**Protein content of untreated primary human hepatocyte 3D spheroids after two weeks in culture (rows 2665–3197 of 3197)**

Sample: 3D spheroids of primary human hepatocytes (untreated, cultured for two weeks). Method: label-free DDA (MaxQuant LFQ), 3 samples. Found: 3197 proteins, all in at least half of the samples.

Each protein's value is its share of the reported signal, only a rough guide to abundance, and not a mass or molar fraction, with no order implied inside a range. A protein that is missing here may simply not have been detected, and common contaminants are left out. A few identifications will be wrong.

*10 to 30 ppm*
gene,name
AARSD1,Alanyl-tRNA editing protein Aarsd1
ABHD12,Lysophosphatidylserine lipase ABHD12
ABHD2,Monoacylglycerol lipase ABHD2
ABRAXAS2,BRISC complex subunit Abraxas 2
ACBD4,Acyl-CoA-binding domain-containing protein 4
ACSL4,Long-chain-fatty-acid--CoA ligase 4
ACTL6A,Actin-like protein 6A
ADD1,Alpha-adducin
ADD3,Gamma-adducin
ADPGK,ADP-dependent glucokinase
AIDA,"Axin interactor, dorsalization-associated protein"
AIFM2,Ferroptosis suppressor protein 1
AKAP8L,A-kinase anchor protein 8-like
ALG9,"Alpha-1,2-mannosyltransferase ALG9"
AP3S1,AP-3 complex subunit sigma-1
APOD,Apolipoprotein D
APPL1,DCC-interacting protein 13-alpha
ARFGAP1,ADP-ribosylation factor GTPase-activating protein 1
ARFGAP3,ADP-ribosylation factor GTPase-activating protein 3
ARFGEF1,Brefeldin A-inhibited guanine nucleotide-exchange protein 1
ARHGAP35,Rho GTPase-activating protein 35
ARIH1,E3 ubiquitin-protein ligase ARIH1
ARMC10,Armadillo repeat-containing protein 10
ARMCX3,Armadillo repeat-containing X-linked protein 3
ARRB1,Beta-arrestin-1
ASCC2,Activating signal cointegrator 1 complex subunit 2
ATE1,Arginyl-tRNA--protein transferase 1
ATP2C1,Calcium-transporting ATPase type 2C member 1
ATXN10,Ataxin-10
ATXN2,Ataxin-2
AUP1,Lipid droplet-regulating VLDL assembly factor AUP1
BAIAP2,BAR/IMD domain-containing adapter protein 2
BCAT2,"Branched-chain-amino-acid aminotransferase, mitochondrial"
BCCIP,BRCA2 and CDKN1A-interacting protein
BLOC1S2,Biogenesis of lysosome-related organelles complex 1 subunit 2
C11orf68,UPF0696 protein C11orf68
C19orf25,UPF0449 protein C19orf25
CABIN1,Calcineurin-binding protein cabin-1
CAD,Multifunctional protein CAD
CC2D1A,Coiled-coil and C2 domain-containing protein 1A
CD302,CD302 antigen
CDK5,Cyclin-dependent kinase 5
CES3,Carboxylesterase 3
CHORDC1,Cysteine and histidine-rich domain-containing protein 1
CIAO2B,Cytosolic iron-sulfur assembly component 2B
CLCC1,Chloride channel CLIC-like protein 1
CLNS1A,Methylosome subunit pICln
CLPTM1L,Lipid scramblase CLPTM1L
CLTB,Clathrin light chain B
CNPY3,Protein canopy homolog 3
COMMD8,COMM domain-containing protein 8
COMMD9,COMM domain-containing protein 9
COPZ2,Coatomer subunit zeta-2
COX11,"Cytochrome c oxidase assembly protein COX11, mitochondrial"
COX15,Heme A synthase COX15
CPD,Carboxypeptidase D
CRADD,Death domain-containing protein CRADD
CSK,Tyrosine-protein kinase CSK
CSNK1A1,Casein kinase I isoform alpha
CSNK2A2,Casein kinase II subunit alpha'
CST3,Cystatin-C
CTPS1,CTP synthase 1
CUL5,Cullin-5
CYP3A7,Cytochrome P450 3A7
CYP7A1,Cytochrome P450 7A1
CYRIB,CYFIP-related Rac1 interactor B
DAP,Death-associated protein 1
DCTN3,Dynactin subunit 3
DDX18,ATP-dependent RNA helicase DDX18
DENND10/DENND10P1,DENN domain-containing protein 10
DENR,Density-regulated protein
DFFA,DNA fragmentation factor subunit alpha
DGUOK,"Deoxyguanosine kinase, mitochondrial"
DHX30,ATP-dependent RNA helicase DHX30
DIAPH2,Protein diaphanous homolog 2
DNAJC1,DnaJ homolog subfamily C member 1
DNAJC13,DnaJ homolog subfamily C member 13
DNAJC7,DnaJ homolog subfamily C member 7
DPP9,Dipeptidyl peptidase 9
DRG2,Developmentally-regulated GTP-binding protein 2
DTNA/DTNB,Dystrobrevin alpha
DUT,"Deoxyuridine 5'-triphosphate nucleotidohydrolase, mitochondrial"
EFL1,Elongation factor-like GTPase 1
EGLN1,Egl nine homolog 1
EI24,Etoposide-induced protein 2.4 homolog
EIF4EBP2,Eukaryotic translation initiation factor 4E-binding protein 2
ELAC2,Zinc phosphodiesterase ELAC protein 2
EMILIN1,EMILIN-1
EML3,Echinoderm microtubule-associated protein-like 3
ENOSF1,Mitochondrial enolase superfamily member 1
ENY2,Transcription and mRNA export factor ENY2
EPS15,Epidermal growth factor receptor substrate 15
EPS15L1,Epidermal growth factor receptor substrate 15-like 1
ERC1,ELKS/Rab6-interacting/CAST family member 1
ERGIC3,Endoplasmic reticulum-Golgi intermediate compartment protein 3
ERICH5,Glutamate-rich protein 5
ERLEC1,Endoplasmic reticulum lectin 1
ERMP1,Endoplasmic reticulum metallopeptidase 1
EVA1A,Protein eva-1 homolog A
EXOC3,Exocyst complex component 3
EXOC3L4,Exocyst complex component 3-like protein 4
EXOC4,Exocyst complex component 4
EXOC8,Exocyst complex component 8
FAAH,Fatty-acid amide hydrolase 1
FAM184B,Protein FAM184B
FAM83H,Protein FAM83H
FAS,Tumor necrosis factor receptor superfamily member 6
FCGRT,IgG receptor FcRn large subunit p51
FCSK,L-fucose kinase
FLAD1,FAD synthase
FMO4,Dimethylaniline monooxygenase [N-oxide-forming] 4
FMR1,Fragile X messenger ribonucleoprotein 1
FNDC3A,Fibronectin type-III domain-containing protein 3A
FSCN1,Fascin
FYCO1,FYVE and coiled-coil domain-containing protein 1
GADD45GIP1,Large ribosomal subunit protein mL64
GAK,Cyclin-G-associated kinase
GAS2,Growth arrest-specific protein 2
GET4,Golgi to ER traffic protein 4 homolog
GIGYF2,GRB10-interacting GYF protein 2
GIPC1,PDZ domain-containing protein GIPC1
GLS,"Glutaminase kidney isoform, mitochondrial"
GLYR1,Cytokine-like nuclear factor N-PAC
GOLGA5,Golgin subfamily A member 5
GOLM1,Golgi membrane protein 1
GON7,EKC/KEOPS complex subunit GON7
GOPC,Golgi-associated PDZ and coiled-coil motif-containing protein
GPD2,"Glycerol-3-phosphate dehydrogenase, mitochondrial"
GPRC5C,G-protein coupled receptor family C group 5 member C
GRB14,Growth factor receptor-bound protein 14
GRSF1,G-rich sequence factor 1
GSTA1,Glutathione S-transferase A1
HAX1,HCLS1-associated protein X-1
HEXIM1,Protein HEXIM1
HMGCR,3-hydroxy-3-methylglutaryl-coenzyme A reductase
HNF4A,Hepatocyte nuclear factor 4-alpha
HOOK1,Protein Hook homolog 1
HOOK2,Protein Hook homolog 2
HSD17B7,3-keto-steroid reductase/17-beta-hydroxysteroid dehydrogenase 7
HSPA4L,Heat shock 70 kDa protein 4L
HUWE1,E3 ubiquitin-protein ligase HUWE1
HYI,Putative hydroxypyruvate isomerase
HYPK,Huntingtin-interacting protein K
IDNK,Probable gluconokinase
IFI16,Gamma-interferon-inducible protein 16
IFIT2,Interferon-induced protein with tetratricopeptide repeats 2
IKBKG,NF-kappa-B essential modulator
INPP1,Inositol polyphosphate 1-phosphatase
INTS3,Integrator complex subunit 3
IRF3,Interferon regulatory factor 3
IRF6,Interferon regulatory factor 6
ISCA1,"Iron-sulfur cluster assembly 1 homolog, mitochondrial"
ITGA6,Integrin alpha-6
ITPRID2,Protein ITPRID2
KANK2,KN motif and ankyrin repeat domain-containing protein 2
KIAA1217,Sickle tail protein homolog
KPNA6/KPNA5,Importin subunit alpha-7
L3HYPDH,Trans-3-hydroxy-L-proline dehydratase
LARP1,La-related protein 1
LARP7,La-related protein 7
LEMD2,LEM domain-containing protein 2
LGALS8,Galectin-8
LMCD1,LIM and cysteine-rich domains protein 1
LPIN2,Phosphatidate phosphatase LPIN2
LUC7L3,Luc7-like protein 3
LYN,Tyrosine-protein kinase Lyn
LZIC,Protein LZIC
MAGI1,"Membrane-associated guanylate kinase, WW and PDZ domain-containing protein 1"
MAN1A1,"Mannosyl-oligosaccharide 1,2-alpha-mannosidase IA"
MAP1S,Microtubule-associated protein 1S
MAP2K4,Dual specificity mitogen-activated protein kinase kinase 4
MAP3K20,Mitogen-activated protein kinase kinase kinase 20
MAPK14,Mitogen-activated protein kinase 14
MARS2,"Methionine--tRNA ligase, mitochondrial"
MCUR1,Mitochondrial calcium uniporter regulator 1
MECP2,Methyl-CpG-binding protein 2
METTL26,Methyltransferase-like 26
MGAT4B,"Alpha-1,3-mannosyl-glycoprotein 4-beta-N-acetylglucosaminyltransferase B"
MIOS,GATOR2 complex protein MIOS
MIPEP,Mitochondrial intermediate peptidase
MME,Neprilysin
MOB4,MOB-like protein phocein
MOCS3,Adenylyltransferase and sulfurtransferase MOCS3
MPRIP,Myosin phosphatase Rho-interacting protein
MRPL13,Large ribosomal subunit protein uL13m
MRPL16,Large ribosomal subunit protein uL16m
MRPL28,Large ribosomal subunit protein bL28m
MRPL38,Large ribosomal subunit protein mL38
MRPL40,Large ribosomal subunit protein mL40
MRPL44,Large ribosomal subunit protein mL44
MRPL47,Large ribosomal subunit protein uL29m
MRPL9,Large ribosomal subunit protein bL9m
MRPS28,Small ribosomal subunit protein bS1m
MRPS33,Small ribosomal subunit protein mS33
MRPS9,Small ribosomal subunit protein uS9m
MRRF,"Ribosome-recycling factor, mitochondrial"
MTA2,Metastasis-associated protein MTA2
MTFP1,Mitochondrial fission process protein 1
MTOR,Serine/threonine-protein kinase mTOR
MYBBP1A,Myb-binding protein 1A
MYO7A,Unconventional myosin-VIIa
MYOF,Myoferlin
NAAA,N-acylethanolamine-hydrolyzing acid amidase
NAGLU,Alpha-N-acetylglucosaminidase
NASP,Nuclear autoantigenic sperm protein
NAT10,RNA cytidine acetyltransferase
NAT2,Arylamine N-acetyltransferase 2
NCBP1,Nuclear cap-binding protein subunit 1
NDUFAF2,NADH dehydrogenase [ubiquinone] 1 alpha subcomplex assembly factor 2
NECAP2,Adaptin ear-binding coat-associated protein 2
NEU1,Sialidase-1
NHLRC2,NHL repeat-containing protein 2
NIBAN2,Protein Niban 2
NIF3L1,NIF3-like protein 1
NMD3,60S ribosomal export protein NMD3
NOL3,Nucleolar protein 3
NT5C3A,Cytosolic 5'-nucleotidase 3A
NUB1,NEDD8 ultimate buster 1
NUBPL,Iron-sulfur cluster transfer protein NUBPL
NUDT19,Acyl-coenzyme A diphosphatase NUDT19
NUFIP2,FMR1-interacting protein NUFIP2
NUMB,Protein numb homolog
NUP133,Nuclear pore complex protein Nup133
NUP54,Nucleoporin p54
NUP85,Nuclear pore complex protein Nup85
NUP98,Nuclear pore complex protein Nup98-Nup96
NXF1,Nuclear RNA export factor 1
OARD1,ADP-ribose glycohydrolase OARD1
OAS2,2'-5'-oligoadenylate synthase 2
OGA,Protein O-GlcNAcase
OGFR,Opioid growth factor receptor
OSGEP,tRNA N6-adenosine threonylcarbamoyltransferase
OSGEPL1,"tRNA N6-adenosine threonylcarbamoyltransferase, mitochondrial"
OXLD1,Oxidoreductase-like domain-containing protein 1
PAFAH1B3,Platelet-activating factor acetylhydrolase IB subunit alpha1
PARVB,Beta-parvin
PAWR,PRKC apoptosis WT1 regulator protein
PCSK6,Proprotein convertase subtilisin/kexin type 6
PCTP,Phosphatidylcholine transfer protein
PDCD4,Programmed cell death protein 4
PDF,"Peptide deformylase, mitochondrial"
PEA15,Astrocytic phosphoprotein PEA-15
PEF1,Peflin
PELO,Protein pelota homolog
PEX16,Peroxisomal membrane protein PEX16
PEX6,Peroxisomal ATPase PEX6
PFDN1,Prefoldin subunit 1
PFDN4,Prefoldin subunit 4
PFDN6,Prefoldin subunit 6
PFKP,"ATP-dependent 6-phosphofructokinase, platelet type"
PHLDB2,Pleckstrin homology-like domain family B member 2
PI4KA,Phosphatidylinositol 4-kinase alpha
PIK3R1,Phosphatidylinositol 3-kinase regulatory subunit alpha
PIP4K2C,Phosphatidylinositol 5-phosphate 4-kinase type-2 gamma
PLA2G4C,Cytosolic phospholipase A2 gamma
PLEK,Pleckstrin
POGLUT3,Protein O-glucosyltransferase 3
POLR2B,DNA-directed RNA polymerase II subunit RPB2
PPFIBP2,Liprin-beta-2
PPP1R11,E3 ubiquitin-protein ligase PPP1R11
PPP1R12A,Protein phosphatase 1 regulatory subunit 12A
PPP2R1B,Serine/threonine-protein phosphatase 2A 65 kDa regulatory subunit A beta isoform
PPP3R1,Calcineurin subunit B type 1
PRAF2,PRA1 family protein 2
PRPF40A,Pre-mRNA-processing factor 40 homolog A
PTGFRN,Prostaglandin F2 receptor negative regulator
PTPN23,Tyrosine-protein phosphatase non-receptor type 23
PTPN6,Tyrosine-protein phosphatase non-receptor type 6
PUDP,Pseudouridine-5'-phosphatase
PUS1,Pseudouridylate synthase 1 homolog
RAB29,Ras-related protein Rab-7L1
RAB4A,Ras-related protein Rab-4A
RAB5B,Ras-related protein Rab-5B
RABGGTA,Geranylgeranyl transferase type-2 subunit alpha
RABL3,Rab-like protein 3
RAI14,Ankycorbin
RANBP3,Ran-binding protein 3
RBBP7,Histone-binding protein RBBP7
RBM12,RNA-binding protein 12
RBM15,RNA-binding protein 15
RBX1,E3 ubiquitin-protein ligase RBX1
RCC1L,RCC1-like G exchanging factor-like protein
RCN2,Reticulocalbin-2
RDH5,Retinol dehydrogenase 5
REEP3,Receptor expression-enhancing protein 3
RHEB,GTP-binding protein Rheb
RHOT1,Mitochondrial Rho GTPase 1
RIC8A,Chaperone Ric-8A
RING1/RNF2,E3 ubiquitin-protein ligase RING1
RNF170,E3 ubiquitin-protein ligase RNF170
RNF213,E3 ubiquitin-protein ligase RNF213
ROCK1,Rho-associated protein kinase 1
RPA1,Replication protein A 70 kDa DNA-binding subunit
RPS6KA3,Ribosomal protein S6 kinase alpha-3
RRAGC/RRAGD,Ras-related GTP-binding protein C
RRAS,Ras-related protein R-Ras
RRP1,Ribosomal RNA processing protein 1 homolog A
RTKN,Rhotekin
RTP3,Receptor-transporting protein 3
RUSF1,RUS family member 1
RWDD1,RWD domain-containing protein 1
RXRA,Retinoic acid receptor RXR-alpha
S100A14,Protein S100-A14
SAE1,SUMO-activating enzyme subunit 1
SART3,"Spliceosome associated factor 3, U4/U6 recycling protein"
SBF1,Myotubularin-related protein 5
SCAF4,SR-related and CTD-associated factor 4
SDHAF2,"Succinate dehydrogenase assembly factor 2, mitochondrial"
SDS,L-serine dehydratase/L-threonine deaminase
SEC16B,Protein transport protein Sec16B
SEC23B,Protein transport protein Sec23B
SEC62,Translocation protein SEC62
SELENOT,Thioredoxin reductase-like selenoprotein T
SETD7,Histone-lysine N-methyltransferase SETD7
SF3B6,Splicing factor 3B subunit 6
SH3GL1/SH3GL2,Endophilin-A2
SLC22A9,Organic anion transporter 7
SLC25A42,Mitochondrial coenzyme A transporter SLC25A42
SLC25A46,Mitochondrial outer membrane protein SLC25A46
SLC26A1,Sulfate anion transporter 1
SLC35B2,Adenosine 3'-phospho 5'-phosphosulfate transporter 1
SLC6A12,Sodium- and chloride-dependent betaine transporter
SNX12,Sorting nexin-12
SNX17,Sorting nexin-17
SNX27,Sorting nexin-27
SNX4,Sorting nexin-4
SRSF11,Serine/arginine-rich splicing factor 11
SSRP1,FACT complex subunit SSRP1
STAG2,Cohesin subunit SA-2
STUB1,E3 ubiquitin-protein ligase CHIP
STX18,Syntaxin-18
STX8,Syntaxin-8
STXBP2,Syntaxin-binding protein 2
STXBP3,Syntaxin-binding protein 3
SULT1A4/SULT1A3,Sulfotransferase 1A4
SULT1E1,Sulfotransferase 1E1
SUN1,SUN domain-containing protein 1
SYNE2,Nesprin-2
SYTL4,Synaptotagmin-like protein 4
TAPT1,Transmembrane anterior posterior transformation protein 1 homolog
TCEA1,Transcription elongation factor A protein 1
TCEA3,Transcription elongation factor A protein 3
TCERG1,Transcription elongation regulator 1
TEX264,Testis-expressed protein 264
THBS1,Thrombospondin-1
THUMPD1,THUMP domain-containing protein 1
TIMM21,Mitochondrial import inner membrane translocase subunit Tim21
TIMM23/TIMM23B,Mitochondrial import inner membrane translocase subunit Tim23
TIMM29,Mitochondrial import inner membrane translocase subunit Tim29
TMEM214,Transmembrane protein 214
TMUB1,Transmembrane and ubiquitin-like domain-containing protein 1
TOMM34,Mitochondrial import receptor subunit TOM34
TOP2B,DNA topoisomerase 2-beta
TPRKB,EKC/KEOPS complex subunit TPRKB
TRABD,TraB domain-containing protein
TRADD,Tumor necrosis factor receptor type 1-associated DEATH domain protein
TRIM21,E3 ubiquitin-protein ligase TRIM21
TRIM47,E3 ubiquitin-protein ligase TRIM47
TTC19,"Tetratricopeptide repeat protein 19, mitochondrial"
TTC3,E3 ubiquitin-protein ligase TTC3
TUBB6,Tubulin beta-6 chain
TUBG2/TUBG1,Tubulin gamma-2 chain
U2SURP,U2 snRNP-associated SURP motif-containing protein
UBA3,NEDD8-activating enzyme E1 catalytic subunit
UBE2G1,Ubiquitin-conjugating enzyme E2 G1
UBE3A,Ubiquitin-protein ligase E3A
UBE4A,Ubiquitin conjugation factor E4 A
UBQLN2,Ubiquilin-2
UBTF,Nucleolar transcription factor 1
USP10,Ubiquitin carboxyl-terminal hydrolase 10
USP24,Ubiquitin carboxyl-terminal hydrolase 24
UTRN,Utrophin
VAMP7,Vesicle-associated membrane protein 7
VCPIP1,Deubiquitinating protein VCPIP1
VPS36,Vacuolar protein-sorting-associated protein 36
VSNL1,Visinin-like protein 1
VWA5A,von Willebrand factor A domain-containing protein 5A
WASHC4,WASH complex subunit 4
WASHC5,WASH complex subunit 5
WDR11,WD repeat-containing protein 11
WDR19,WD repeat-containing protein 19
XPNPEP2,Xaa-Pro aminopeptidase 2
XRN2,5'-3' exoribonuclease 2
YAP1,Transcriptional coactivator YAP1
YME1L1,ATP-dependent zinc metalloprotease YME1L1
ZC3H14,Zinc finger CCCH domain-containing protein 14
ZFR,Zinc finger RNA-binding protein

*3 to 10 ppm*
symbol,protein
ABCB6,ATP-binding cassette sub-family B member 6
ACYP2,Acylphosphatase-2
ADRM1,Proteasomal ubiquitin receptor ADRM1
AKR1B1,Aldo-keto reductase family 1 member B1
AKT1,RAC-alpha serine/threonine-protein kinase
AMDHD2,N-acetylglucosamine-6-phosphate deacetylase
ANKFY1,Rabankyrin-5
ANO1,Anoctamin-1
APBA1,Amyloid-beta A4 precursor protein-binding family A member 1
ARHGEF12,Rho guanine nucleotide exchange factor 12
ARPP19,cAMP-regulated phosphoprotein 19
ASCC3,Activating signal cointegrator 1 complex subunit 3
ATG4B,Cysteine protease ATG4B
ATG7,Ubiquitin-like modifier-activating enzyme ATG7
BAD,Bcl2-associated agonist of cell death
BASP1,Brain acid soluble protein 1
BMP2K,BMP-2-inducible protein kinase
BSDC1,BSD domain-containing protein 1
C2orf72,Uncharacterized protein C2orf72
CAMK1,Calcium/calmodulin-dependent protein kinase type 1
CAMSAP3,Calmodulin-regulated spectrin-associated protein 3
CCDC124,Coiled-coil domain-containing protein 124
CCDC50,Coiled-coil domain-containing protein 50
CCNY,Cyclin-Y
CD74,HLA class II histocompatibility antigen gamma chain
CDKN2AIP,CDKN2A-interacting protein
CKAP5,Cytoskeleton-associated protein 5
COA4,"Cytochrome c oxidase assembly factor 4 homolog, mitochondrial"
COBL,Protein cordon-bleu
COPS7A,COP9 signalosome complex subunit 7a
COPS7B,COP9 signalosome complex subunit 7b
CORO1A,Coronin-1A
CTCF,Transcriptional repressor CTCF
CYP4V2,Cytochrome P450 4V2
CYP7B1,Cytochrome P450 7B1
DCAF11,DDB1- and CUL4-associated factor 11
DDX3Y,ATP-dependent RNA helicase DDX3Y
DEPTOR,DEP domain-containing mTOR-interacting protein
DIP2B,Disco-interacting protein 2 homolog B
DNAJC5,DnaJ homolog subfamily C member 5
DPYD,Dihydropyrimidine dehydrogenase [NADP(+)]
EIF2B5,Translation initiation factor eIF2B subunit epsilon
ESRP2,Epithelial splicing regulatory protein 2
EXOC7,Exocyst complex component 7
EXOSC9,Exosome complex component RRP45
FADS1,Acyl-CoA (8-3)-desaturase
FAM3C,Protein FAM3C
FARP2,"FERM, ARHGEF and pleckstrin domain-containing protein 2"
FEN1,Flap endonuclease 1
FKBP15,FK506-binding protein 15
FLNC,Filamin-C
FNBP1L,Formin-binding protein 1-like
FUCA2,Plasma alpha-L-fucosidase
FUNDC1,FUN14 domain-containing protein 1
GATB,"Glutamyl-tRNA(Gln) amidotransferase subunit B, mitochondrial"
GDAP1,Ganglioside-induced differentiation-associated protein 1
GFM2,"Ribosome-releasing factor 2, mitochondrial"
GOSR2,Golgi SNAP receptor complex member 2
GRAMD4,GRAM domain-containing protein 4
GXYLT1,Glucoside xylosyltransferase 1
HK1,Hexokinase-1
HSBP1,Heat shock factor-binding protein 1
HSPB6,Heat shock protein beta-6
IFI35,Interferon-induced 35 kDa protein
IFIT5,Interferon-induced protein with tetratricopeptide repeats 5
IGKC,Immunoglobulin kappa constant
ITCH,E3 ubiquitin-protein ligase Itchy homolog
KCTD21,BTB/POZ domain-containing protein KCTD21
KIF1C,Kinesin-like protein KIF1C
LARS2,"Leucine--tRNA ligase, mitochondrial"
LMAN2L,VIP36-like protein
LYAR,Cell growth-regulating nucleolar protein
LZTFL1,Leucine zipper transcription factor-like protein 1
MAN1A2,"Mannosyl-oligosaccharide 1,2-alpha-mannosidase IB"
MAN2B2,Epididymis-specific alpha-mannosidase
MAP4K4/MINK1,Mitogen-activated protein kinase kinase kinase kinase 4
MBLAC2,Acyl-coenzyme A thioesterase MBLAC2
MGAT2,"Alpha-1,6-mannosyl-glycoprotein 2-beta-N-acetylglucosaminyltransferase"
MGMT,Methylated-DNA--protein-cysteine methyltransferase
MOCOS,Molybdenum cofactor sulfurase
MTSS2,Protein MTSS 2
NDUFAF3,NADH dehydrogenase [ubiquinone] 1 alpha subcomplex assembly factor 3
NMRK1,Nicotinamide riboside kinase 1
NPEPL1,Probable aminopeptidase NPEPL1
NR2C2AP,Nuclear receptor 2C2-associated protein
NUDCD2,NudC domain-containing protein 2
NUDT12,NAD-capped RNA hydrolase NUDT12
NUP50,Nuclear pore complex protein Nup50
OASL,2'-5'-oligoadenylate synthase-like protein
PARP14,Protein mono-ADP-ribosyltransferase PARP14
PDP1,"[Pyruvate dehydrogenase [acetyl-transferring]]-phosphatase 1, mitochondrial"
PDS5A,Sister chromatid cohesion protein PDS5 homolog A
PLEKHA7,Pleckstrin homology domain-containing family A member 7
PNO1,RNA-binding protein PNO1
PNPLA8,Calcium-independent phospholipase A2-gamma
POP1,Ribonucleases P/MRP protein subunit POP1
PPAT,Amidophosphoribosyltransferase
PPIH,Peptidyl-prolyl cis-trans isomerase H
PPM1F,Protein phosphatase 1F
PPP4R2,Serine/threonine-protein phosphatase 4 regulatory subunit 2
PRP4K,Serine/threonine-protein kinase PRP4 homolog
PSMG1,Proteasome assembly chaperone 1
PTDSS1,Phosphatidylserine synthase 1
RAB8B,Ras-related protein Rab-8B
RILP,Rab-interacting lysosomal protein
RIPK1,Receptor-interacting serine/threonine-protein kinase 1
RNF14,E3 ubiquitin-protein ligase RNF14
SART1,U4/U6.U5 tri-snRNP-associated protein 1
SAT2,Thialysine N-epsilon-acetyltransferase
SCFD2,Sec1 family domain-containing protein 2
SFN,14-3-3 protein sigma
SH3BGRL2,SH3 domain-binding glutamic acid-rich-like protein 2
SH3GLB1,Endophilin-B1
SLC38A4,Sodium-coupled neutral amino acid transporter 4
SLC9B2,Sodium/hydrogen exchanger 9B2
SMPDL3A,Cyclic GMP-AMP phosphodiesterase SMPDL3A
SRR,Serine racemase
STAM,Signal transducing adapter molecule 1
STARD5,StAR-related lipid transfer protein 5
TAPBP,Tapasin
TATDN1,Deoxyribonuclease TATDN1
TGOLN2,Trans-Golgi network integral membrane protein 2
THNSL2,Threonine synthase-like 2
TJP3,Tight junction protein ZO-3
TMEM143,Transmembrane protein 143
TMEM82,Transmembrane protein 82
TRIP11,Thyroid receptor-interacting protein 11
TSNAX,Translin-associated protein X
UBXN8,UBX domain-containing protein 8
USE1,Vesicle transport protein USE1
VPS13A,Intermembrane lipid transfer protein VPS13A
VPS25,Vacuolar protein-sorting-associated protein 25
VPS52,Vacuolar protein sorting-associated protein 52 homolog
VTI1B,Vesicle transport through interaction with t-SNAREs homolog 1B
WASHC2A/WASHC2C,WASH complex subunit 2A
WDR12,Ribosome biogenesis protein WDR12
WDR37,WD repeat-containing protein 37
XPOT,Exportin-T
ZNF638,Zinc finger protein 638

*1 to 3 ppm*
gene,description
HBB,Hemoglobin subunit beta
ITGAX,Integrin alpha-X
LPXN,Leupaxin
MRPL3,Large ribosomal subunit protein uL3m
SLCO1B3/SLCO1B3-SLCO1B7,Solute carrier organic anion transporter family member 1B3
SMU1,WD40 repeat-containing protein SMU1

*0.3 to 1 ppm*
symbol,protein_name
OAT,"Ornithine aminotransferase, mitochondrial"